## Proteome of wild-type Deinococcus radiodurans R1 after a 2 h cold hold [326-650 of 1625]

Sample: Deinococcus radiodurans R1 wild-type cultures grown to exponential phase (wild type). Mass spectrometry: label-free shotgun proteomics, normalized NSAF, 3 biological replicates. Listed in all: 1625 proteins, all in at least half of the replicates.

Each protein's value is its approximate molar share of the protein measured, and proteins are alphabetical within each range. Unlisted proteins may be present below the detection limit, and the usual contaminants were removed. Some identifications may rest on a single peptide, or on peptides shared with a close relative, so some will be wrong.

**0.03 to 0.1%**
Gene,Accession,Name
acyP,Q9RVU3,Acylphosphatase
adk,Q9RSK7,Adenylate kinase
argG,Q9RWJ4,Argininosuccinate synthase
argH,Q9RWJ0,Argininosuccinate lyase
aroC,Q9RW94,Chorismate synthase
aroQ,Q9RW91,3-dehydroquinate dehydratase
aspS2,Q9RVH4,Aspartate--tRNA(Asp/Asn) ligase
buk,Q9RVA9,Probable butyrate kinase
clpB,Q9RVI3,Chaperone protein ClpB
clpP,Q9RSZ7,ATP-dependent Clp protease proteolytic subunit
cysC,P56861,Adenylyl-sulfate kinase
deoB,Q9RSI9,Phosphopentomutase
dnaA,Q9RYE7,Chromosomal replication initiator protein DnaA
dnaJ,Q9RUG2,Chaperone protein DnaJ
DR_0006,Q9RYE3,UPF0173 metal-dependent hydrolase DR_0006
DR_0009,Q9RYE0,G5 domain-containing protein
DR_0013,Q9RYD7,Chromosome partitioning ATPase Soj
DR_0020,Q9RYD0,Ribonuclease II family protein
DR_0044,Q9RYA6,N-succinylamino acid racemase
DR_0054,Q9RY96,Uncharacterized protein
DR_0067,Q9RY83,Uncharacterized protein
DR_0068,Q9RY82,Uncharacterized protein
DR_0071,Q9RY79,Peptidylprolyl isomerase
DR_0081,Q9RY69,LmbE-related protein
DR_0097,Q9RY53,DUF1802 family protein
DR_0113,Q9RY38,"Oxidoreductase, short-chain dehydrogenase/reductase family"
DR_0117,Q9RY34,"Acetyl-CoA carboxylase, biotin carboxylase subunit"
DR_0179,NTPA_DEIRA,Non-canonical purine NTP pyrophosphatase
DR_0216,Q9RXU0,Fe-S metabolism associated domain-containing protein
DR_0262,Q9RXP7,"ABC transporter, periplasmic substrate-binding protein, solute-binding family 1"
DR_0264,Q9RXP5,Glycogen operon protein GlgX homolog
DR_0265,Q9RXP4,"Histidine utilization repressor HutC, putative"
DR_0298,Q9RXL2,Deoxyguanosine kinase/deoxyadenosine kinase subunit
DR_0335,Q9RXH8,"ATP-dependent RNA helicase, putative"
DR_0339,Q9RXH4,"N-acyl-L-amino acid amidohydrolase, putative"
DR_0350,Q9RXG3,PASTA domain-containing protein
DR_0352,Q9RXG1,Uncharacterized protein
DR_0355,Q9RXF8,Uncharacterized protein
DR_0358,Q9RXF5,Aminomethyltransferase folate-binding domain-containing protein
DR_0361,Q9RXF2,Competence protein ComEC/Rec2-related protein
DR_0389,Q9RXC6,Asp23/Gls24 family envelope stress response protein
DR_0390,Q9RXC5,DhaL domain-containing protein
DR_0411,Q9RXA4,"Oxidoreductase, short-chain dehydrogenase/reductase family"
DR_0452,Q9RX63,Barstar (barnase inhibitor) domain-containing protein
DR_0457,Q9RX58,"Biopolymer transport protein, putative"
DR_0459,Q9RX56,Uncharacterized protein
DR_0486,Q9RX29,Uncharacterized protein
DR_0491,Q9RX24,DJ-1/PfpI domain-containing protein
DR_0500,Q9RX15,DegV domain-containing protein DR_0500
DR_0543,Q9RWX2,"Oxidoreductase, short-chain dehydrogenase/reductase family"
DR_0574,Q9RWU1,Lipoprotein
DR_0582,Q9RWT3,Uncharacterized protein
DR_0593,Q9RWS2,"Beta-ketoadipate enol-lactone hydrolase, putative"
DR_0597,Q9RWR9,Electron transport protein SCO1/SenC
DR_0608,Q9RWQ8,N-acetyltransferase domain-containing protein
DR_0612,Q9RWQ4,"Arginine utilization protein RocB, putative"
DR_0616,Q9RWQ0,Roadblock/LAMTOR2 domain-containing protein
DR_0653,Q9RWL3,N-acetyltransferase domain-containing protein
DR_0672,Q9RWJ6,Outer membrane protein beta-barrel domain-containing protein
DR_0673,Q9RWJ5,Outer membrane protein beta-barrel domain-containing protein
DR_0691,Q9RWH7,Lipoprotein
DR_0692,Q9RWH6,Nitrogen regulatory protein P-II
DR_0711,Q9RWF7,"UDP-glucose 4-epimerase, putative"
DR_0717,Q9RWF2,"Leucyl aminopeptidase, putative"
DR_0762,Q9RWA7,Uncharacterized protein
DR_0781,Q9RW88,"Response regulator, OmpR/PhoB family"
DR_0799,Q9RW70,Glucose-fructose oxidoreductase
DR_0823,Q9RW46,ROK family protein
DR_0846,Q9RW23,Bacterioferritin comigratory protein
DR_0847,Q9RW22,ComA-related protein
DR_0878,Q9RVZ2,"Adenine phosphoribosyltransferase, putative"
DR_0914,Q9RVV7,Methyltransferase small domain-containing protein
DR_0930,Q9RVU2,"Phosphotriesterase, putative"
DR_0957,Q9RVR5,"Sugar ABC transporter, ATP-binding protein"
DR_0960,Q9RVR2,Uncharacterized protein
DR_0970,Q9RVQ2,"Electron transfer flavoprotein, alpha subunit"
DR_0971,Q9RVQ1,"Electron transfer flavoprotein, beta subunit"
DR_0988,Q9RVN9,Uncharacterized protein
DR_1034,Q9RVJ4,"Branched-chain amino acid ABC transporter, ATP-binding protein"
DR_1063,Q9RVG6,Peptidylprolyl isomerase
DR_1078,Q9RVF1,"Antibiotic biosynthesis protein LmbJ, putative"
DR_1084,Q9RVE5,"Methylmalonyl-CoA mutase, beta subunit"
DR_1115,Q9RVB4,S-layer-like array-related protein
DR_1117,Q9RVB2,"ATP-dependent Clp protease, ATP-binding subunit ClpC"
DR_1127,Q9RVA2,Toxic anion resistance protein
DR_1135,Q9RV94,Uncharacterized protein
DR_1140,Q9RV89,Ig-like domain-containing protein
DR_1152,Q9RV77,(S)-ureidoglycine aminohydrolase cupin domain-containing protein
DR_1161,Q9RV69,5-hydroxyisourate hydrolase
DR_1177,Q9RV53,Uncharacterized protein
DR_1209,Q9RV21,Bacterioferritin comigratory protein
DR_1212,Q9RV18,Uncharacterized protein
DR_1246,Q9RUY4,Proline dipeptidase
DR_1261,Q9RUW9,DUF2171 domain-containing protein
DR_1271,Q9RUW0,Nitroreductase domain-containing protein
DR_1281,Q9RUV0,Phosphatase/phosphodiesterase DR_1281
DR_1313,Q9RUR9,L-allo-threonine aldolase
DR_1318,Q9RUR4,Acyl-CoA dehydrogenase
DR_1320,Q9RUR2,PsbP C-terminal domain-containing protein
DR_1345,Q9RUN9,Membrane dipeptidase
DR_1346,Q9RUN8,"Peptidase, putative"
DR_1364,Q9RUM0,Uncharacterized protein
DR_1365,Q9RUL9,Aspartokinase
DR_1370,Q9RUL4,Outer membrane lipoprotein-sorting protein
DR_1376,Q9RUK8,Hypoxanthine-guanine phosphoribosyltransferase
DR_1399,Q9RUI7,"Oxidoreductase, putative"
DR_1401,Q9RUI5,Ribulose-phosphate 3-epimerase
DR_1410,Q9RUH6,Carboxynorspermidine decarboxylase
DR_1427,Q9RUF9,Signal peptidase I
DR_1439,Q9RUE7,Haem-binding domain-containing protein
DR_1447,Q9RUE0,Uncharacterized protein
DR_1448,Q9RUD9,Uncharacterized protein
DR_1452,Q9RUD5,"Aminotransferase, class I"
DR_1459,Q9RUD0,"Serine protease, subtilase family"
DR_1469,Q9RUC0,MurNAc-LAA domain-containing protein
DR_1473,Q9RUB7,Phage shock protein A homolog
DR_1479,Q9RUB2,Heavy-metal-associated domain-containing protein
DR_1487,Q9RUA4,"Enoyl-CoA hydratase/3,2-trans-enoyl-CoA isomerase/3-hydroxyacyl-CoA dehydrogenase"
DR_1525,Q9RU69,"Carbohydrate kinase, PfkB family"
DR_1537,Q9RU57,"Lipase, putative"
DR_1551,Q9RU43,"Carboxyl-terminal protease, putative"
DR_1561,Q9RU34,UDP-N-acetylglucosamine 2-epimerase
DR_1588,Q9RU08,"Aminotransferase, class I, putative"
DR_1597,Q9RU00,"Glucose 6-phosphate dehydrogenase assembly protein OpcA, putative"
DR_1598,Q9RTZ9,"Protease, putative"
DR_1607,Q9RTZ1,Uncharacterized protein
DR_1608,Q9RTZ0,DinB-like domain-containing protein
DR_1609,Q9LBE3,"2-hydroxyhepta-2,4-diene-1,7-dioate isomerase/5-carboxymethyl-2-oxo-hex-3-ene-1,7-dioate decarboxylase-related protein"
DR_1625,Q9RTX6,"Amidase, putative"
DR_1626,Q9RTX5,Branched-chain-amino-acid aminotransferase
DR_1638,Q9RTW5,Corrinoid adenosyltransferase
DR_1645,Q9RTV8,"UDP-N-acetyl-D-mannosaminuronic acid transferase, putative"
DR_1659,Q9RTU7,Oligopeptidase A
DR_1669,Q9RTT7,Ribosomal RNA large subunit methyltransferase K/L-like methyltransferase domain-containing protein
DR_1694,Q9RTR2,Methyltransferase
DR_1695,Q9RTR1,Lactoylglutathione lyase-related protein
DR_1701,Q9RTQ5,"2-hydroxyacid dehydrogenase, putative"
DR_1736,Q9RTM4,"2`,3`-cyclic-nucleotide 2`-phosphodiesterase"
DR_1769,Q9RTJ3,Desiccation/radiation resistance protein DR_1769
DR_1781,Q9RTI3,Uncharacterized protein
DR_1829,Q9RTD6,histidine kinase
DR_1842,Q9RTC3,Uncharacterized protein
DR_1852,Q9RTB3,Phosphosugar isomerase
DR_1885,Q9RT80,Copper chaperone PCu(A)C
DR_1893,Q9RT72,"Peptidyl-prolyl cis-trans isomerase, cyclophilin-type"
DR_1894,Q9RT71,"Transcriptional regulator, AsnC family"
DR_1907,Q9RT58,Fumarate reductase-related protein
DR_1924,Q9RT42,Uncharacterized protein
DR_1941,Q9RT28,3-oxoacyl-[acyl-carrier-protein] synthase 2
DR_1963,Q9RT06,Twitching mobility protein
DR_1968,Q9RT01,Nitroreductase
DR_1969,Q9RT00,HTH hxlR-type domain-containing protein
DR_1979,Q9RSZ0,Septicolysin
DR_1980,Q9RSY9,NAD-dependent epimerase/dehydratase domain-containing protein
DR_1982,Q9RSY7,Thioredoxin reductase
DR_1997,Q9RSX3,NYN domain-containing protein
DR_2022,Q9RSV0,VOC domain-containing protein
DR_2033,Q9RSU0,Glutamine synthase
DR_2055,Q9RSR9,"Oligoendopeptidase F, putative"
DR_2096,Q9RSM8,Endopeptidase IV-related protein
DR_2106,Q9RSL8,Fe-S cluster assembly protein SufB
DR_2134,Q9RSJ0,"ABC transporter, ATP-binding protein"
DR_2143,Q9RSI1,Band 7 domain-containing protein
DR_2150,Q9RSH4,Putative membrane protein insertion efficiency factor
DR_2153,Q9RSH1,"Sugar ABC transportor, ATP-binding protein"
DR_2160,Q9RSG4,Delta-aminolevulinic acid dehydratase
DR_2168,Q9RSF6,"Sun protein, putative"
DR_2180,Q9RSE4,Roadblock/LAMTOR2 domain-containing protein
DR_2182,Q9RSE2,DUF4388 domain-containing protein
DR_2190,Q9RSD4,"NADH-dependent flavin oxidoreductase, putative"
DR_2193,Q9RSD2,DPH-type MB domain-containing protein
DR_2195,Q9RSD0,"Alpha-glucan phosphorylase, putative"
DR_2202,Q9RSC3,UDP-glucose 4-epimerase
DR_2206,Q9RSB9,"Citrate lyase, beta subunit"
DR_2242,Q9RS85,"Thiol-specific antioxidant protein, putative"
DR_2261,Q9RS66,Aldo/keto reductase
DR_2268,Q9RS59,"Aminotransferase, class I"
DR_2286,Q9RS41,Uncharacterized protein
DR_2287,Q9RS40,"Transcriptional regulator, AsnC family"
DR_2288,Q9RS39,Macro domain-containing protein DR_2288
DR_2294,Q9RS33,Periplasmic divalent cation tolerance protein
DR_2310,Q9RS17,Uncharacterized protein
DR_2316,Q9RS11,"ABC transporter, ATP-binding protein"
DR_2320,Q9RS07,Organic solvent tolerance-like N-terminal domain-containing protein
DR_2329,Q9RS00,MobA-like NTP transferase domain-containing protein
DR_2339,Q7DF71,"RNA 2',3'-cyclic phosphodiesterase"
DR_2346,Q9RRY6,"Aminotransferase, class II"
DR_2359,Q9RRX3,Agmatine deiminase
DR_2362,Q9RRX0,Transcriptional regulator
DR_2363,Q9RRW9,UspA domain-containing protein
DR_2394,Q9RRU1,N-acetylmuramoyl-L-alanine amidase
DR_2406,Q9RRS9,Putative esterase DR_2406
DR_2415,Q9RRS0,DNA-binding response regulator
DR_2420,Q9RRR6,Response regulator
DR_2465,Q9RRM3,Serine-pyruvate aminotransferase
DR_2484,Q9RRK5,Uncharacterized WD repeat-containing protein DR_2484
DR_2487,Q9RRK2,"Cytochrome C4, putative"
DR_2489,Q9RRK0,Copper amine oxidase-like N-terminal domain-containing protein
DR_2493,Q9RRJ7,Carboxypeptidase G2
DR_2506,Q9RRI4,Ferric enterobactin esterase-related protein
DR_2507,Q9RRI3,Medium-chain fatty acid--CoA ligase
DR_2512,Q9RRH9,"Protein translation inhibitor, putative"
DR_2517,Q9RRH4,Uncharacterized protein
DR_2535,Q9RRF7,"Hydrolase, putative"
DR_2542,Q9RRF0,Peptidyl-prolyl cis-trans isomerase
DR_2552,Q9RRE0,Endolytic murein transglycosylase
DR_2556,Q9RRD6,Response regulator
DR_2567,Q9RRC5,N-acetylmuramoyl-L-alanine amidase-related protein
DR_2587,Q9RRA7,Phospholipid/glycerol acyltransferase domain-containing protein
DR_2614,Q9RR82,CHAD domain-containing protein
DR_A0020,Q9RZD3,Cobinamide kinase/cobinamide phosphate guanylyltransferase
DR_A0027,Q9RZC7,"L-lysine 2,3-aminomutase"
DR_A0030,Q9RZC4,"1-pyrroline-5-carboxylate dehydrogenase, putative"
DR_A0033,Q9RZC1,ExoP-related protein
DR_A0040,Q9RZB4,First mannosyl transferase
DR_A0042,Q9RZB2,Glucose-1-phosphate thymidylyltransferase
DR_A0047,Q9RZA7,"Phospho-sugar mutase, putative"
DR_A0069,Q9RZ85,Cleavage and polyadenylation specificity factor-related protein
DR_A0135,Q9RZ18,"ABC transporter, periplasmic substrate-binding protein, putative"
DR_A0143,Q9RZ10,"3-hydroxyacyl-CoA dehydrogenase, putative"
DR_A0145,Q9RZ08,"Peroxidase, putative"
DR_A0146,Q9RZ07,Catalase
DR_A0157,Q9RYZ6,Phosphate-binding protein
DR_A0178,Q9RYX6,"Xanthine dehydrogenase, C-terminal subunit"
DR_A0206,Q9RYV0,"Oligoendopeptidase F, putative"
DR_A0207,Q9RYU9,Glycosyl hydrolase-like 10 domain-containing protein
DR_A0230,Q9RYS8,DUF1990 domain-containing protein
DR_A0235,Q9RYS3,"Oxidoreductase, iron-sulfur subunit"
DR_A0236,Q9RYS2,Oxidoreductase
DR_A0237,Q9RYS1,Oxidoreductase
DR_A0272,Q9RYN8,Nicotinate phosphoribosyltransferase
DR_A0337,Q9RYH6,Glutaryl-CoA dehydrogenase
DR_A0364,Q9RYF4,"Oxidoreductase, short-chain dehydrogenase/reductase family"
DR_B0002,Q9RZV8,Probable plasmid-partitioning protein ParB
DR_B0007,Q9RZV4,"Metal binding protein, putative"
DR_B0008,Q9RZV3,Cob(I)alamin adenosyltransferase
DR_B0014,Q9RZU7,"Hemin ABC transporter, periplasmic hemin-binding protein, putative"
DR_B0024,Q9RZT9,Sigma-B regulator RsbR
DR_B0030,Q9RZT3,"Chromosome partitioning protein, ParB family"
DR_B0108,Q9RZL7,Ribonucleoside-diphosphate reductase
DR_C0041,Q9RZE9,Uncharacterized protein
fabH1,Q9RT23,Beta-ketoacyl-[acyl-carrier-protein] synthase III 1
ftsA,Q9RWN6,Cell division protein FtsA
gcvP,Q9RTF5,Glycine dehydrogenase (decarboxylating)
glgA,Q9RWS1,Glycogen synthase
glmM,Q9RSQ3,Phosphoglucosamine mutase
glmS,Q9RXK9,Glutamine--fructose-6-phosphate aminotransferase [isomerizing]
glmU,Q9RW61,Bifunctional protein GlmU
gltX,Q9RX30,Glutamate--tRNA ligase
gmk,Q9RS38,Guanylate kinase
groES,Q9RWR0,Co-chaperonin GroES
gyrA,Q9RT53,DNA gyrase subunit A
hbd,Q9RVG1,Probable 3-hydroxybutyryl-CoA dehydrogenase
hemE,Q9RV96,Uroporphyrinogen decarboxylase
hemH,Q9RV98,Ferrochelatase
hemL,Q9RWW0,"Glutamate-1-semialdehyde 2,1-aminomutase"
hisC,Q9RRM7,Histidinol-phosphate aminotransferase
hslO,P56925,33 kDa chaperonin
hup,Q9RZ89,DNA-binding protein HU
ileS,Q9RUP8,Isoleucine--tRNA ligase
ilvA,Q9RWU8,L-threonine dehydratase
ilvD,Q9RV97,Dihydroxy-acid dehydratase
lepA,Q9RV84,Elongation factor 4
leuA,Q9RUA9,2-isopropylmalate synthase
leuB,Q9RTH9,3-isopropylmalate dehydrogenase
leuC2,Q9RTI6,3-isopropylmalate dehydratase large subunit 2
lipA,Q9RWA4,Lipoyl synthase
lutC,Q9RT57,Lactate utilization protein C
lysS,Q9RXE1,Lysine--tRNA ligase
menG,Q9RRT0,Demethylmenaquinone methyltransferase
metK,Q9RWM6,S-adenosylmethionine synthase
miaB,Q9RV79,tRNA-2-methylthio-N(6)-dimethylallyladenosine synthase
msrA,Q9RTB6,Peptide methionine sulfoxide reductase MsrA
mutS2,Q9RSZ3,Endonuclease MutS2
nadE,Q9RYV5,NH(3)-dependent NAD(+) synthetase
nusA,Q9RTG7,Transcription termination/antitermination protein NusA
panC,Q9RV66,Pantothenate synthetase
parB1,Q9RYD8,Probable chromosome 1-partitioning protein ParB
pdxH,Q9RX20,Pyridoxine/pyridoxamine 5'-phosphate oxidase
pdxS,Q9RUL7,Pyridoxal 5'-phosphate synthase subunit PdxS
pdxY,Q9RYX0,Pyridoxal kinase PdxY
pgi,Q9RTL8,Glucose-6-phosphate isomerase
pgk,Q9RUP2,Phosphoglycerate kinase
pheS,Q9RRX8,Phenylalanine--tRNA ligase alpha subunit
pheT,Q9RRX5,Phenylalanine--tRNA ligase beta subunit
plsX,Q46578,Phosphate acyltransferase
ppc,Q9RUU8,Phosphoenolpyruvate carboxylase
prfC,Q9RU41,Peptide chain release factor 3
pta,Q9RY77,Phosphate acetyltransferase
purD,Q9RUF5,Phosphoribosylamine--glycine ligase
purF,Q9RXT6,Amidophosphoribosyltransferase
purH,Q9RW01,Bifunctional purine biosynthesis protein PurH
purL,Q9RXT4,Phosphoribosylformylglycinamidine synthase subunit PurL
pyrD,Q9RX14,Dihydroorotate dehydrogenase (quinone)
pyrF,Q9RSC5,Orotidine 5'-phosphate decarboxylase
pyrG,Q9RU23,CTP synthase
ribH,Q9RXZ8,"6,7-dimethyl-8-ribityllumazine synthase"
rimO,Q9RYW7,Ribosomal protein uS12 methylthiotransferase RimO
rnhA,Q9RVX2,Ribonuclease H
rplI,Q9RY49,Large ribosomal subunit protein bL9
rplK,Q9RSS7,Large ribosomal subunit protein uL11
rplR,Q9RSL2,Large ribosomal subunit protein uL18
rpmA,Q9RY65,Large ribosomal subunit protein bL27
rpoZ,Q9RRJ6,DNA-directed RNA polymerase subunit omega
rpsQ,Q9RXJ3,Small ribosomal subunit protein uS17
rpsT,Q9RUS3,Small ribosomal subunit protein bS20
rsfS,Q9RRB4,Ribosomal silencing factor RsfS
rsmA,Q9RU68,Ribosomal RNA small subunit methyltransferase A
rsmG,Q9RYD6,Ribosomal RNA small subunit methyltransferase G
rsmH,Q9RT99,Ribosomal RNA small subunit methyltransferase H
rsr,Q9RUW8,RNA-binding protein RO60
ruvA,Q9RUV7,Holliday junction branch migration complex subunit RuvA
smpB,Q9RUC1,SsrA-binding protein
speA,Q9RXR4,Biosynthetic arginine decarboxylase
ssdA,O32507,Succinate-semialdehyde dehydrogenase [NADP(+)]
tgt,Q9RRB5,Queuine tRNA-ribosyltransferase
thrS,Q9RSP3,Threonine--tRNA ligase
tpiA,Q9RUP5,Triosephosphate isomerase
trmFO,Q9RXU7,Methylenetetrahydrofolate--tRNA-(uracil-5-)-methyltransferase TrmFO
trpC,Q9RUG0,Indole-3-glycerol phosphate synthase
trpS,Q9RWV7,Tryptophan--tRNA ligase
tsf,Q9RU80,Elongation factor Ts
valS,Q9RY06,Valine--tRNA ligase
xpt,Q9RTY2,Xanthine phosphoribosyltransferase
zwf,Q9RU01,Glucose-6-phosphate 1-dehydrogenase